NAP1L1 (Uncharacterized protein), Gallus gallus [E1BZS2]

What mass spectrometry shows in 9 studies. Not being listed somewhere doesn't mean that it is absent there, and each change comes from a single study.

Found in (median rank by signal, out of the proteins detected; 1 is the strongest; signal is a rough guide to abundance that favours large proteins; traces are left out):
chondrogenic micromass culture: #150 of 5900 (1 study)
midbrain: #390 of 5800 (1 study)
DT40 cells: #410 of 5100 (2 studies, 390 to 440)
brain: #510 of 6300 (1 study)
embryonic fibroblasts: #420 of 2300 (1 study)
skeletal muscle: #370 of 1000 (1 study)
bursa of Fabricius (Gallus gallus with Reticuloendotheliosis virus): #1000 of 5600 (1 study)
liver: #820 of 3300 (2 studies, 480 to 1200)

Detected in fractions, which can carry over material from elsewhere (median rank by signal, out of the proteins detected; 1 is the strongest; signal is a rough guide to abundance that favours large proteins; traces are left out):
DT40 cells, chromatin: #1300 of 5700 (1 study)

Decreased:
day 15 vs day 1 of chondrogenic culture — chondrogenic micromass cultures from chicken embryonic limb bud chondroprogenitor cells — 3.6× (n=3)
day 6 vs day 1 of chondrogenic culture — chondrogenic micromass cultures from chicken embryonic limb bud chondroprogenitor cells — 1.8× (n=3)

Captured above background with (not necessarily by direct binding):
anti-GFP pull-down of PCM1-GFP vs IgG control pull-down, in CEP152 knockout cells — pull-downs of centriolar satellites from sucrose gradient fractions of chicken CEP152 knockout DT40 cells expressing PCM1-GFP — quantified only in anti-GFP PCM1 (n=3)